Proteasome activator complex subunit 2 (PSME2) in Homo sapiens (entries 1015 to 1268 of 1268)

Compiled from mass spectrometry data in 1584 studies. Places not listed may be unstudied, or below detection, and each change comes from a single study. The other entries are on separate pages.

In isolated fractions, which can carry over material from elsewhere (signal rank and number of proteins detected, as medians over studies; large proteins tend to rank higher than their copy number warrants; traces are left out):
PC-3 cells, extracellular vesicles	#920 of 3600 (1 study)
U2OS cells, mitochondrial membranes	#1000 of 3600 (1 study)
K562 cells, NP-40-soluble fraction	#1300 of 5400 (1 study)
neuroblastoma xenograft, plasma membrane	#1100 of 4300 (1 study)
NB-EBC1 cells, plasma membrane	#1300 of 5000 (1 study)
HEK293 cells, soluble fraction	#1300 of 4300 (1 study)
naive pluripotent stem cells, chromatin	#1600 of 5600 (1 study)

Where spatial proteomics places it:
proteasome	Flp-In 293 cells, U2OS cells, HEK293 cells, iPSC-CMs, CFBE41o- cells, A549 cells
cytoplasm	MRC-5 cells, fibroblasts
cytosol	HFFF2 cells, U2OS cells, SGBS adipocytes, SGBS preadipocytes, THP-1 cells, iNeurons, HaCaT cells

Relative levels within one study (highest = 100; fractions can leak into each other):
haematopoietic and lymphoid cancer cell lines 100, breast cancer cell lines 89, pleura cancer cell lines 80, large intestine cancer cell lines 75, down to bone cancer cell lines 31
HCC1937 cells 100, HCC70 cells 91, LCC2 cells 82, HCC1187 cells 82, down to HCC1569 cells 49
HCC1937 cells 100, SUM185PE cells 68, BT-549 cells 63, MDA-MB-231 cells 62, down to HCC2157 cells 29
neural progenitor cells 100, induced pluripotent stem cells 86, cortical neurons 42
Kupffer cells 100, hepatocytes 80, liver sinusoidal endothelial cells 29, hepatic stellate cells 18
foreskin fibroblasts 100, embryoid bodies 50, induced pluripotent stem cells 49
RKO cells 100, HT-29 cells 82, induced pluripotent stem cells 40
foreskin fibroblasts 100, embryoid bodies 81, embryonic stem cells 51
Caki-2 cells 100, ACHN cells 95, A-498 cells 85, Caki-1 cells 67, down to ECRF24 cells 26
TOM-1 cells cell surface 100, SEM cells cell surface 76, SUP-B15 cells cell surface 74, REH cells cell surface 69, down to BEL-1 cells cell surface 19
SD-1 cells 100, MM1 cells 50, SET-2 cells 45, RS4;11 cells 39, down to PLB-985 cells 8
RPMI-7951 cells 100, SK-MEL-3 cells 75, SH-4 cells 65, A375 cells 64, down to G-361 cells 36
COG-LL-356h cells 100, CCRF-SB cells 95, MOLT-3 cells 94, LC4-1 cells 85, down to MOLT-13 cells 12
TT cells 100, SU.86.86 cells 49, COR-L24 cells 48, KYSE-270 cells 28
foreskin fibroblasts 100, embryonic stem cells 75, 2102Ep cells 36
SK-N-AS cells 100, Jurkat cells 82, CAL-33 cells 64, HEK293T cells 14
stromal vascular fraction 100, white adipose tissue 46, adipocytes 26
U2OS cells 100, RPE1 cells 97, HCT116 cells 89, HEK293T cells 41
HepG2 cells 100, HuH-1 cells 64, SNU-387 cells 60, Huh7 cells 49, down to SNU-182 cells 7
NCI-H2030 cells 100, Jurkat cells 98, MCF7 cells 97, A431 cells 94, down to K562 cells 31
U266 cells extracellular vesicles 100, MM.1S cells extracellular vesicles 62, H929 cells extracellular vesicles 26
SW1990 cells 100, AsPC-1 cells 24, Panc 10.05 cells 16, HPAC cells 14, down to MIA PaCa-2 cells 10
HepG2 cells 100, A549 cells 57, Jurkat cells 47, MCF7 cells 38, down to LNCaP cells 9
HepG2 cells 100, HuH-1 cells 64, SNU-387 cells 59, PH5CM-LTb1 cells 49, down to SNU-182 cells 7
NCI-H1975 cells culture medium 100, NCI-H23 cells culture medium 63, NCI-H1437 cells culture medium 48
GIN28 cells membranes 100, GIN8 cells membranes 50, astrocytes membranes 47, GIN31 cells membranes 29
PANC-1 cells 100, PANC-1 and stellate cell co-culture 89, pancreatic stellate cells 29
CaOV3 cells 100, OVSAHO cells 91, A2780 cells 87, KURAMOCHI cells 82, down to ES-2 cells 19
red blood cells 100, reticulocytes 59, bone marrow reticulocytes 17
fractions of neural stem cells: cytosol 100, whole 89, nucleus 22
NOMO-1 cells 100, MOLM-16 cells 60, K562 cells 22
fractions of HEK293T cells: whole 100, microsomes 77, REEP5-positive ER membrane vesicles 48

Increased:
human 22Rv1 prostate cancer cells | PeS-9 (4 µM, 48 h) vs DMSO vehicle | 1.5x (n=3)
human A375 melanoma cells | gemcitabine (20 nM, 24 h) vs untreated | 2x (n=3)
human A549 cells expressing doxycycline-induced V5-tagged proteins | IFNα (500 U/ml, 16 h) vs no IFNα, in V5-EGFP expressing cells | 1.9x (n=3)
human A549 lung adenocarcinoma cells | bleomycin (60 ug/mL, 72 h) vs DMSO control | 1.5x (n=5)
human A549 lung epithelial cells carrying an ISG15-promoter Renilla reporter (AIR cells) | wild-type IFN-beta 10x vs mock | 1.7x (n=3)
human A549 lung epithelial cells carrying an ISG15-promoter Renilla reporter (AIR cells) | IFN-beta deltaS13 1x vs mock | 1.8x (n=3)
human A549 lung epithelial cells carrying an ISG15-promoter Renilla reporter (AIR cells) | IFN-beta deltaS13 10x vs mock | 1.7x (n=3)
human stem cell-derived lung alveolar type II epithelial cells | nsp15 H235A EndoU mutant vs wild-type SARS-CoV-2 (72 h) | 1.6x (n=3)
ascending colon biopsies from pediatric patients | Crohn's disease affected area vs control | 2.8x (n=32)
ascending colon biopsies from pediatric patients | ulcerative colitis affected area vs control | 2x (n=30)
ascending colon biopsies from pediatric patients | Crohn's disease affected area vs non-affected area | 1.6x (n=32)
immortalized fetal human astrocytes (SV40) | interferon-gamma vs untreated | 1.6x (n=3)
primary human brain astrocytes cultured from healthy cortical tissue | SARS-CoV-2 infection vs mock | 1.4x (n=3)
primary B cells isolated from human peripheral blood and cultured | EBV infection (7 days) vs uninfected | 1.4x (n=3)
primary B cells isolated from human peripheral blood and cultured | EBV infection (14 days) vs uninfected | 1.3x (n=3)
primary B cells isolated from human peripheral blood and cultured | EBV infection (28 days) vs uninfected | 1.3x (n=3)
chromatin fraction of human BLaER1 cells | 24 h after induction vs uninduced, both DMSO vehicle | 2.2x (n=3)
purified blood neutrophil granulocytes from humans | chronic granulomatous disease vs healthy | 1.6x (n=5)
large extracellular vesicles isolated from blood plasma of healthy adults | 7 days storage vs immediate processing, citrate tube | 8.3x (n=3)
high-abundance-protein-depleted serum from adult humans | COVID-19 patients vs healthy controls | 1.6x (n=7)
cultured human brain endothelial cells | interferon gamma vs untreated | 3x (n=3)
surgically resected breast tissue from patients with triple-negative breast cancer | triple-negative breast tumor vs matched adjacent non-tumor tissue | 1.6x (n=9)
human BT-549 breast cancer cells vs human MCF-10A breast epithelial cells | BT-549 triple-negative breast cancer cells vs non-tumorigenic MCF-10A cells | 1.8x (n=9)
human Caco-2 cells | TNFa-mix vs untreated | 1.9x (n=6)
human Calu-3 cells | SARS-CoV-2 infection (24 h) vs mock | 2x (n=3)
human Calu-3 lung adenocarcinoma cells | ancestral SARS-CoV-2 (3 days) vs UV-inactivated ancestral virus | 1.3x (n=3)
human Calu-3 lung adenocarcinoma cells | ancestral SARS-CoV-2 (3 days) vs not infected | 1.3x (n=3)
human Calu-3 lung adenocarcinoma cells | alpha variant SARS-CoV-2 (3 days) vs not infected | 1.3x (n=3)
human Calu-3 lung adenocarcinoma cells | ancestral SARS-CoV-2 (7 days) vs UV-inactivated ancestral virus | 1.5x (n=3); this study has 2 more such comparisons
engineered cardiac microtissues from human embryonic stem cell-derived cardiomyocytes and fibroblasts | hESC-macrophage engraftment vs no macrophages, day 3 | 1.5x (n=7)
human cerebral organoids derived from stem cells | day 43 vs day 0 of differentiation | 1.3x (n=4)
human cerebral organoids derived from stem cells | day 70 vs day 0 of differentiation | 1.3x (n=4)
colorectal cancer patient-derived organoid cells expanded in culture | interferon gamma (600 ng/ml, 48 h) vs DMSO vehicle control | 2.7x (n=3)
10-week cortical organoids differentiated from human induced pluripotent stem cells vs human induced pluripotent stem cells (UCLiOO017-A-1 line) | cortical organoids (IDMA medium) vs undifferentiated iPSCs | 1.6x (n=3)
embryoid bodies differentiated from human HS980 embryonic stem cells vs human HS980 embryonic stem cells | embryoid body differentiation vs undifferentiated stem cells | 1.5x (n=3)
pan-cytokeratin-positive keratinocytes laser-microdissected from FFPE skin biopsies of people | DRESS vs healthy skin | 2.4x (n=5)
pan-cytokeratin-positive keratinocytes laser-microdissected from FFPE skin biopsies of people | toxic epidermal necrolysis vs healthy skin | 2.8x (n=5)
esophageal biopsies from people | active eosinophilic esophagitis vs controls without active disease | 1.6x (n=15)
human HAP1 cells | USP18 knockout vs wild type, both treated with IFN | 2.5x (n=3)
human HAP1 cells | IFNα2a vs untreated, in USP18 knockout | 4.1x (n=3)
human HAP1 wild-type cells | IFNγ vs untreated | 2.9x (n=3)
human HAP1 TAP2 knockout cells | IFNγ vs untreated, in TAP2 knockout cells | 2.8x (n=3)
human HCT116 colorectal cancer cells | CSC-enriched spheroids in serum-free 3D culture vs adherent parental cells in serum-containing medium | 2.3x (n=3)
human HEK293 cells | MRPS27 knockout vs wild type | 1.6x (n=4)
human HEK293T cells | chronic heat stress 39 °C for 4 days vs 37 °C, Hsp90α knockout | 1.8x (n=3)
human HEK293T cells | MG132 vs DMSO in cysteine-free medium | 1.8x (n=4)
human HFF-1 foreskin fibroblasts | HCMV infection (48 h) vs mock, in ZAP knockout cells | 1.5x (n=4)
human HL-60 acute myeloid leukemia cells | venetoclax-azacitidine resistant subline vs parental | 1.7x (n=4)
human HL-60 cells | ATRA (10 µM, 72 h) vs no ATRA, wild type | 1.6x (n=2)
human HT-1080 fibrosarcoma cells | miR-940 overexpression vs control pre-miR transfection | 1.5x (n=4)
human HT-1080 cells | PSTK knockout vs wild type, both treated with BSO | 1.9x (n=5)
human hTERT RPE-1 retinal pigment epithelial cells | ionizing radiation-induced senescence vs proliferating cells | 1.8x (n=4)
secretome (conditioned medium) of human Huh-7 cells | 5 uM alpha-amanitin (24 h) vs DMSO control | 1.4x (n=2)
human imBMEP-A immortalized bone marrow erythroid progenitor cells | day 7 vs day 0 of differentiation | 3.6x (n=8)
NP-40-insoluble fraction of human IMR90 lung fibroblasts | replicative senescent vs proliferative | 1.6x (n=4)
proliferative early-passage human IMR90 lung fibroblasts | Inflachromene (5 days) vs untreated | 1.7x (n=3)
H9 human embryonic stem cells differentiating into induced neurons by NGN2 induction | day 4 vs day 0 of neuronal differentiation | 1.5x (n=2)
H9 human embryonic stem cells differentiating into induced neurons by NGN2 induction | day 6 vs day 0 of neuronal differentiation | 1.4x (n=2)
H9 human embryonic stem cells differentiating into induced neurons by NGN2 induction | day 8 vs day 0 of neuronal differentiation | 1.4x (n=2)
H9 human embryonic stem cells differentiating into induced neurons by NGN2 induction | day 10 vs day 0 of neuronal differentiation | 1.5x (n=2)
infrarenal abdominal aorta tissue from human adults | aneurysm tissue without thrombus vs control aorta | 2x (n=5)
laser-microdissected inner epidermis (excluding stratum corneum) of human skin biopsies | lesional psoriasis skin vs healthy control skin | 1.7x (n=8)
intestinal biopsies (ileum or colon) from newly diagnosed, treatment-naive patients and healthy controls | Crohn's disease vs healthy control | 2.4x (n=67)
small extracellular vesicles from the supernatant of human iPSC-derived astrocytes | TNFα and IL-1β stimulation (14 days) vs unstimulated | 3.8x (n=5)
human iPSC-derived cardiomyocytes | day 60 vs day 5 of maturation, cTnC D65A mutant | 3.9x (n=3)
human induced pluripotent stem cells differentiated into keratinocytes in culture | day 17 of differentiation vs day 0 | 2.2x (n=5)
macrophages differentiated from human induced pluripotent stem cells | IFNγ plus LPS (48 h) vs untreated | 3.3x (n=3)
macrophages differentiated from human induced pluripotent stem cells | IFNγ plus LPS vs IL-4 (48 h) | 2.9x (n=3)
human jejunal enteroids derived from adult stem cells | basal-out suspension culture vs Matrigel culture, both in differentiation medium for 6 days | 2.2x (n=4)
human jejunal enteroids derived from adult stem cells | apical-out suspension culture vs Matrigel culture, both in differentiation medium for 6 days | 2.4x (n=4)
human JeKo-1 mantle cell lymphoma cells with CRISPR activation | CTL019 CAR-T cells (3 days) vs no CAR-T cells, non-targeting control | 2.1x (n=3)
human K029A melanoma cells | chronic BRAF-inhibitor resistant vs parental, both DMSO-treated | 2.1x (n=3)
human K562 cells | HSP90beta knockout vs empty vector | 1.5x (n=5)
lysosomes isolated by Lyso-IP from human K562 CRISPRi cells (total lysosomal extract) | ATP6V1E1 knockdown vs non-targeting control | 1.5x (n=3)
adjacent non-tumour kidney tissue from patients with chromophobe renal cell carcinoma | chromophobe renal cell carcinoma tumour vs adjacent healthy kidney tissue | 2.1x (n=10)
immortalized human KM155C25 skeletal muscle satellite cells | differentiation day 3 (72 h) vs proliferating myoblasts (day -1) | 1.4x (n=3)
immortalized human KM155C25 skeletal muscle satellite cells | differentiation day 4 (96 h) vs proliferating myoblasts (day -1) | 1.6x (n=3)
fresh-frozen tumour tissue from patients with liver or bile duct cancers | hepatocellular carcinoma vs intrahepatic cholangiocarcinoma on normal liver | 2.9x (n=6)
human LUHMES cells differentiated towards neurons in culture | day 15 of differentiation vs day 0, wild type | 1.6x (n=3)
membrane proteins from human lung adenocarcinoma cell lines | CL1-5 cell line vs CL1-0 cell line | 4.1x (n=3)
airway cells laser-microdissected from human lung tissue sections | fibrotic honeycomb airways vs non-fibrotic control airways | 2.9x (n=6)
airway cells laser-microdissected from human lung tissue sections | fibrotic honeycomb airways vs fibrotic uninvolved airways | 1.6x (n=10)
cultured human lung endothelial cells | interferon gamma vs untreated | 2x (n=3)
cultured human lung microvascular endothelial cells | TNF (24 h) vs untreated | 1.8x (n=3)
human MD55A3 melanoma cells | IFNγ (250 U/ml, 48 h) vs untreated | 4.1x (n=2)
human MDA-MB-231 triple-negative breast cancer cells | cisplatin-resistant vs cisplatin-sensitive | 1.6x (n=3)
serum-free culture medium of human MDA-MB-231 breast cancer cells | palbociclib (7 days) vs DMSO | 1.6x (n=3)
human MDA-MB-231BR breast cancer cells | Plasmax vs DMEM culture medium | quantified only in Plasmax (n=3)
human MM.1S multiple myeloma cells | E14 (1 µM, 18 h) vs DMSO | 1.5x (n=4)
extracellular vesicles secreted by human MOLM-14 acute myeloid leukemia cells | 100 nM crenolanib vs DMSO control | 1.4x (n=3)
extracellular vesicles secreted by human MOLM-14 acute myeloid leukemia cells | 10 nM crenolanib plus 50 nM HPI-1 vs DMSO control | 1.4x (n=3)
surface proteins of human monocyte-derived macrophages differentiated in culture from CD14+ blood monocytes | interferon gamma (M1 polarisation) vs M-CSF-only control | 4.6x (n=2)
in vitro polarized macrophages derived from blood monocytes of healthy donors | M1 polarization (LPS + IFN-gamma) vs M2 polarization (IL-4 + IL-13) | 2x (n=3)
human NCI-H1944 lung adenocarcinoma cells | IFN-γ (24 h) vs no IFN-γ, both with negative control siRNA | 1.4x (n=3)
human NCI-H1944 lung adenocarcinoma cells | IFN-γ (48 h) vs no IFN-γ, both with negative control siRNA | 1.7x (n=3)
human NCI-H1944 lung adenocarcinoma cells | IFN-γ (24 h) vs no IFN-γ, both with PTP4A1 siRNA | 1.5x (n=3)
human NCI-H1944 lung adenocarcinoma cells | IFN-γ (48 h) vs no IFN-γ, both with PTP4A1 siRNA | 1.8x (n=3)
pancreatic cells differentiated in vitro from human embryonic stem cell line HUES8 | day 59 duct-like organoids vs day 13 pancreatic progenitors | 1.8x (n=3)
human PaTu-8902 pancreatic cancer cells | 5 uM brequinar (7 days) vs DMSO | 1.5x (n=3)
human RPE1 cells arrested in G1 with palbociclib | palbociclib alone (enlarged) vs palbociclib plus Torin1 for 6 days | 1.8x (n=3)
human RPE1 cells arrested in G1 with palbociclib | enlarged cells vs contact-inhibited cells, both in palbociclib for 6 days | 1.6x (n=3)
human SH-SY5Y neuroblastoma cells | differentiation for 10 days vs undifferentiated, wild type | 2x (n=3)
pooled type II muscle fibers from skeletal muscle of women | 8 weeks of resistance training vs before training, type II fibers | 1.5x (n=12)
skin biopsies of human volunteers and psoriasis patients | psoriatic lesional skin vs healthy skin | 1.8x (n=5)
skin biopsies of human volunteers and psoriasis patients | lesional vs normally looking skin of psoriasis patients | 1.5x (n=5)
full-thickness skin biopsies from leg wounds of healthy older adults | 2 days after wounding vs 1 day after wounding | 1.3x (n=14)
full-thickness skin biopsies from leg wounds of healthy older adults | 7 days after wounding vs 1 day after wounding | 1.3x (n=14)
human SNU-C5 colorectal cancer cells | IFNγ priming vs no priming, both infected with EPEC-0 for 2 h | 2.1x (n=2)
human SNU-C5 colorectal cancer cells | IFNγ priming vs no priming, both infected with EPEC-1 for 2 h | 2.1x (n=2)
human SW620 colorectal adenocarcinoma cells vs human SW480 colorectal adenocarcinoma cells | SW620 vs SW480 cells | 1.5x (n=3)
laser-microdissected grey matter of temporal cortex from human post-mortem brain | semantic dementia vs non-demented controls | 1.9x (n=22)
post-mortem middle temporal lobe grey matter from human donors | early-onset Alzheimer's disease vs age-matched cognitively unimpaired younger controls | 1.9x (n=11)
PMA-differentiated human THP-1 macrophages | LPS + IFNγ (48 h) vs PBS control | 1.9x (n=4)
PMA-differentiated human THP-1 macrophages | M1-like polarization (IFN-gamma + LPS) vs M0 macrophages | 1.8x (n=3)
trophoblast organoids derived from human trophoblast stem cells | BAP1 overexpression vs control | 1.9x (n=3)
human U251 glioblastoma cells under continuous temozolomide treatment | temozolomide for 6 days vs untreated | 1.7x (n=5)
human U-2 OS osteosarcoma cells | IFN-γ (24 h) vs untreated control at 24 h | 3.5x (n=3)
urine of adult people | CKD stage 3 vs healthy controls | 4.7x (n=6)
urine of adult people | CKD stage 5 vs healthy controls | 5.3x (n=6)
tissue-engineered human veins | reconditioning with whole blood vs decellularized | 3.8x (n=15)

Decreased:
extracellular vesicles isolated from human amniotic fluid | term vs second trimester gestation | 3.1x (n=6)
human bone marrow-derived mesenchymal stromal cells expanded in culture | adipogenic differentiation (14 days) vs undifferentiated | 2.4x (n=5)
human bone marrow reticulocytes vs human circulating reticulocytes isolated from peripheral blood | bone marrow (immature) reticulocytes vs circulating reticulocytes | 3.6x (n=4)
brain microvessels isolated from post-mortem human cortex | development group (neonates and infants) vs children and adults | 4.4x (n=10)
cortical neurons differentiated from human induced pluripotent stem cells vs neural progenitor cells differentiated from human induced pluripotent stem cells | neurons vs neural progenitor cells | 2.3x (n=6)
human neocortex-derived neuroepithelial stem cell cultures | 60 days of differentiation vs undifferentiated stem cells | 2.3x (n=3)
human neocortex-derived neuroepithelial stem cell cultures | 90 days of differentiation vs undifferentiated stem cells | 2.1x (n=3)
human HCC827 lung adenocarcinoma cells | gefitinib-resistant HCC827/GR vs parental HCC827 | 3x (n=3)
human HCT116 colorectal cancer cells | BRG1 knockout after 8 months vs early time point | 1.3x (n=2)
human HMC3 microglial cells | narciclasine (24 h) vs DMSO | 1.5x (n=3)
human Huh7 hepatoma cells | MERS-CoV infection (24 h) vs mock | 1.4x (n=3)
human hiPSC-derived Ngn2-induced neurons vs human hiPSCs | Ngn2-induced neurons (18 days) vs hiPSCs | 1.6x (n=2)
human iPSC-derived NGN2-induced glial-free excitatory neurons (igNeurons) differentiated from iPSCs | day 15 vs day 9 of differentiation | 1.5x (n=3)
human induced pluripotent stem cells 201B7 vs human dermal fibroblasts HDF1388 in culture | iPSC 201B7 vs parental dermal fibroblasts | 3x (n=3)
human KOLF2.1J iPSCs differentiated into neurons in culture | day 7 of neuronal differentiation vs undifferentiated iPSCs | 2.2x (n=5)
human KOLF2.1J iPSCs differentiated into neurons in culture | day 21 of neuronal differentiation vs undifferentiated iPSCs | 1.8x (n=5)
human KOLF2.1J iPSCs differentiated into neurons in culture | day 28 of neuronal differentiation vs undifferentiated iPSCs | 2.6x (n=5)
human NGN3-inducible iPSC-derived neurons (NGN3m line) differentiated in culture | day 5 vs day 3 of doxycycline-induced NGN3 differentiation | 1.6x (n=3)
human Ff-I01 iPSCs differentiated into hepatocyte-like cells in 2D culture | day 4 of differentiation vs day 0 iPSCs | 2.1x (n=2)
human Ff-I01 iPSCs differentiated into hepatocyte-like cells in 2D culture | day 7 of differentiation vs day 0 iPSCs | 3.8x (n=3)
human Ff-I01 iPSCs differentiated into hepatocyte-like cells in 2D culture | day 9 of differentiation vs day 0 iPSCs | 3.2x (n=3)
human Ff-I01 iPSCs differentiated into hepatocyte-like cells in 2D culture | day 11 of differentiation vs day 0 iPSCs | 2.9x (n=3); this study has 3 more such comparisons
RIPA-soluble protein fraction of human liver tissue | severe alcohol-related hepatitis vs healthy liver | 1.8x (n=11)
RIPA-soluble protein fraction of human liver tissue | severe alcohol-related hepatitis vs alcohol-related cirrhosis | 2x (n=12)
human LNCaP prostate cancer cells vs human RWPE-1 benign prostate epithelial cells | LNCaP prostate cancer cells vs benign RWPE-1 cells, both in MEM | 1.7x (n=3)
human macrophages cultured on type I collagen | M2a vs M1 polarization, both in 2D culture | 2.7x (n=2)
human MCF7 breast cancer cells | long-term estrogen-deprived (LTED) vs parental, both serum-starved and unstimulated | 1.5x (n=3)
culture supernatant of human N/TERT keratinocytes grown on fibronectin | HPV8-E7 wild type vs empty vector | quantified only in empty vector (n=6)
human RPTEC/TERT1 renal proximal tubular epithelial cells | FLCN knockout vs FLCN wild-type | 1.7x (n=3)
human pluripotent stem cells differentiating into cerebral organoids | 4 days vs 0 min of differentiation | 1.3x (n=4)
intact dorsal forebrain-enriched telencephalic organoids grown from human H9 embryonic stem cells | day 90 vs day 60 | 1.4x (n=3)
decalcified lumbar vertebral cancellous bone from human cadavers | osteoblastic vs osteolytic prostate cancer bone metastasis | 1.7x (n=14)

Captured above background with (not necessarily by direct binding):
immunoprecipitates from human chronic lymphocytic leukemia cells vs immunoprecipitates from human B-cell lysates | TCL1A antibody pull-down vs IgG isotype control | 2.6x (n=3)
immunoprecipitates from DSP-crosslinked human HCT116 cells | anti-Protrudin immunoprecipitation vs no-antibody control | 2.1x (n=3)
streptavidin pull-downs of biotinylated nuclear proteins from human HCT116 cells | RBM42-APEX2 pull-down vs parental control without APEX2, untreated | quantified only in RBM42-APEX2 untreated (n=3)
streptavidin pull-downs of biotinylated nuclear proteins from human HCT116 cells | RBM42-APEX2 pull-down vs parental control without APEX2, both etoposide-treated | quantified only in RBM42-APEX2 etoposide (n=3)
streptavidin pull-downs from human HCT116 cells | PSMB4-tagged pull-down vs untagged wild-type control, not crosslinked | quantified only in PSMB4 tag (n=3)
streptavidin pull-downs from human HCT116 cells | RPN11-tag pull-down vs untagged wild-type control, both crosslinked | 24x (n=2)
streptavidin pull-downs from in situ SDA-photo-crosslinked human HCT116 cells | biotin-tagged PSMB4 pull-down vs untagged wild-type control, both crosslinked | 38x (n=3)
streptavidin pull-downs from human HEK293T (Flp-In T-REx 293) cells with tetracycline-induced expression of the biotin ligase BirA*, grown with biotin | PSMA4-BirA* pull-down vs BirA* alone | 2.6x (n=4)
streptavidin pull-downs of APEX2-labelled proteins from doxycycline-induced human HEK293T cells expressing APEX2 fusion constructs | wild-type TTP-APEX2 pull-down vs GFP-APEX2 control | 2.4x (n=3)
anti-HA pull-downs from human HepG2-NTCP cells transfected with empty vector or HA-tagged hepatitis B virus core protein | HBc-HA pull-down vs empty vector control pull-down | 21x (n=3)
anti-FLAG pull-downs from human MDA-MB-231 cells | Flag-UBL3 pull-down vs Flag empty vector | 49x (n=3)
anti-FLAG pull-downs from human MDA-MB-231 cells | Flag-UBL3 pull-down vs Flag-UBL3 C113/114A mutant pull-down | 27x (n=3)
pull-downs from a mixed lysate of human Jurkat, MCF-7, MV4-11 and SK-N-BE2 cells | DDR1 pY484 phosphopeptide pull-down vs blocked beads | 2.4x (n=14, technical repeats)
streptavidin pull-downs from a human pancreatic cell line (KP4, Suit-2 or h6c7) expressing BirA* constructs | BirA*-KRasG12V pull-down vs BirA* alone, cells on plastic dishes | 2.8x (n=3)
streptavidin pull-downs from human SH-SY5Y cells stably expressing myc-APEX2-CCNF | APEX2-CCNF biotinylation with biotin-phenol vs without biotin-phenol | 2.6x (n=3)
anti-Cav-1 pull-downs from human XG-21 myeloma cells vs anti-IgG isotype control pull-downs from human XG-21 myeloma cells | Cav-1 pull-down vs IgG isotype control pull-down | quantified only in Cav-1 IP (n=5)

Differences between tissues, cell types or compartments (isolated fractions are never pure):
Homo sapiens | embryonal carcinoma cells vs foreskin fibroblasts | 2.4x lower (n=3)
Homo sapiens | primary adipocytes vs stromal vascular fraction | 3.5x lower (n=7)
guanidine-HCl extracts of thoracic aortic aneurysm tissue from patients | anion exchange late peak vs protein extract | 13x lower (n=4)
guanidine-HCl extracts of thoracic aortic aneurysm tissue from patients | heparin cation exchange peak vs protein extract | 6.5x lower (n=4)
extracellular vesicles isolated by density gradient from postmortem brain tissue of individuals with Alzheimer's disease | density fraction 4 (endo-lysosomal-enriched EVs) vs fraction 1 (plasma membrane-enriched EVs) | 1.8x lower (n=8)
extracellular vesicles isolated by density gradient from postmortem brain tissue of individuals with Alzheimer's disease | density fraction 8 vs fraction 1 | 3.4x lower (n=5)
archival FFPE triple-negative breast cancer tissue, laser-microdissected cellular neighborhoods | immune-enriched vs tumor-enriched cellular neighborhood | 1.7x higher (n=4)
Homo sapiens cardiac progenitor cells extracellular vesicles | P1 subpopulation vs unfractionated bulk sEVs | 1.6x lower (n=4)
Homo sapiens CD4+ T cells | nucleus vs cytosol, resting cells | 3.3x lower (n=3)
Homo sapiens CD4+ T cells | membrane/organelle fraction vs cytosol, resting cells | 2.6x lower (n=3)
conditioned medium of human DiFi colorectal cancer cells | supermeres vs extracellular vesicle pellet, 2D culture | 3.5x higher (n=3)
laser-capture microdissected formalin-fixed lung tissue from humans | fibroblastic foci vs IPF alveoli | 1.8x higher (n=12)
Homo sapiens | fibroblasts vs iPSCs | 2x higher (n=3)
Homo sapiens | foreskin fibroblasts vs H9 embryonic stem cells | 1.6x higher (n=3)
Homo sapiens | foreskin fibroblasts vs HS980 embryonic stem cells | 1.9x higher (n=3)
Homo sapiens foreskin fibroblasts | nuclear vs cytoplasmic fraction, mock-infected | 11x lower (n=3)
Homo sapiens HEK293F cells | nuclear fraction vs cytoplasmic fraction | 5.7x lower (n=4)
Homo sapiens | hepatic stellate cells vs hepatocytes | 3.7x lower (n=3)
Homo sapiens | HepG2 cells vs PH5CH hepatocytes | 2.5x higher (n=3)
Homo sapiens | HT-29 cells vs iPSCs | 2.1x higher (n=3)
Homo sapiens | Huh-7 Lunet hepatoma cells vs HEK293 cells | 1.9x higher (n=4)
Homo sapiens | hiPS cells vs HEK293 cells, both carrying inducible KRAB-dCas9 | 2.6x higher (n=3)
Homo sapiens | KURAMOCHI vs NIHOVCAR3 cells | 1.5x higher (n=6)
Homo sapiens | liver sinusoidal endothelial cells vs hepatocytes | 2.7x lower (n=3)
Homo sapiens | MCF-7 vs HEK293 cells | 5.3x higher (n=3)
extracellular vesicles from human MDA-MB-231 breast cancer cells | MoVes vs small EVs | 2x higher (n=3)
Homo sapiens | monocytes vs CD8+ T cells | 1.5x lower (n=4)
human neural stem cells | nucleus vs whole cell input | 3.5x lower (n=4)
human neural stem cells | nucleus vs cytosol | 4x lower (n=4)
Homo sapiens | hSYN1::dTomato+ neurons vs SOX2::EGFP+ progenitors at day 60 | 1.6x lower (n=3)
Homo sapiens | hSYN1::dTomato+ neurons vs SOX2::EGFP+ progenitors at day 90 | 1.6x lower (n=3)
Homo sapiens | hSYN1::dTomato+ neurons vs SOX2::EGFP+ progenitors at day 120 | 1.3x lower (n=3)
Homo sapiens | RKO cells vs iPSCs | 2.5x higher (n=3)
Homo sapiens cell surface | RS4;11 B-ALL cells vs EBV B lymphoblastoid cells | 2.3x lower (n=3)
Homo sapiens | SCC-25 cells vs HSC-6 cells | 3.3x higher (n=3)
human SW620 colorectal cancer cells | small extracellular vesicles vs cell lysate | 1.6x lower (n=3)
Homo sapiens | fibroblast-like synoviocytes vs mesenchymal stromal cells | 1.7x higher (n=5)
Homo sapiens | whole adipose tissue vs stromal vascular fraction | 2x lower (n=7)

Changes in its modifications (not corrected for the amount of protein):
K154 acetylation (Q9UL46): human HAP1 cells | HDAC3 knockout with catalytically inactive HDAC3 vs wild type | 1.4x lower (n=3)
S10 phosphorylation (Q9UL46): human cardiac myocytes (HCM) in culture | 10% serum (10 min) vs untreated | 1.6x lower (n=4)
S10 phosphorylation (Q9UL46): human PANC-1 pancreatic carcinoma cells | vvDD-IL2 vaccinia virus infection vs mock | 1.6x lower (n=4)
S10 phosphorylation (Q9UL46): human RPE-1 retinal pigment epithelial cells | DYRK1A(WT)-SFB overexpression vs parental | 1.8x lower (n=4)
S10 phosphorylation (Q9UL46): human SW-480 colorectal adenocarcinoma cells | LB-100 (4 µM, 12 h) vs untreated | 1.5x higher (n=4)